# CPP1 Lipid-anchored plasma membrane protein CPP1, Saccharomyces cerevisiae

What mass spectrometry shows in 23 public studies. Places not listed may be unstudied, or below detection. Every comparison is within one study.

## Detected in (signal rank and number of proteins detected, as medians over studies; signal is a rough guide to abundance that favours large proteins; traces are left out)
• cultured cells  #1600 of 3600 (16 studies, middle half 1100 to 2200)
• meiotic cells  #1800 of 2600 (1 study)

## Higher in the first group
• wild-type Saccharomyces cerevisiae cells grown in SCD medium | tunicamycin (4 h) vs untreated, in rpn4 deletion cells | 1.8-fold (n=4)
• Saccharomyces cerevisiae BY4741 cells | 2 h glycerol at 37°C vs glucose, wild type | 2.4-fold (n=4)
• clarified lysate of Saccharomyces cerevisiae BY4742 cells from log-phase culture | desiccated and rehydrated soluble fraction vs total lysate | 2-fold (n=3)
• haploid Saccharomyces cerevisiae cells grown in SCD medium | prior heat shock vs no heat shock, 1 h glucose starvation | 1.8-fold (n=4)

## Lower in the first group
• whole-cell extracts of Saccharomyces cerevisiae cells sorted by replicative age | replicatively aged vs young cells, both under caloric restriction | 42-fold (n=3)
• Saccharomyces cerevisiae anchor-away strain cells | 42 °C for 30 min vs 25 °C, control strain | 2.5-fold (n=3)
• Saccharomyces cerevisiae W303-derived yeast cells | atg13 pho81 double deletion vs wild type, both under nitrogen starvation | quantified only in WT N-starved (n=3)

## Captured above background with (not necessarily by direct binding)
• streptavidin pull-downs of biotinylated proteins from isolated mitochondria of Saccharomyces cerevisiae | intermembrane space APEX vs no APEX, wild type | quantified only in WT IMS-APEX (n=4)

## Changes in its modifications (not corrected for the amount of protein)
• S15 phosphorylation (P38216): Saccharomyces cerevisiae wild-type cells grown in synthetic dextrose complete medium | nitrogen starvation vs exponential growth, wild type | 1.9-fold lower (n=6)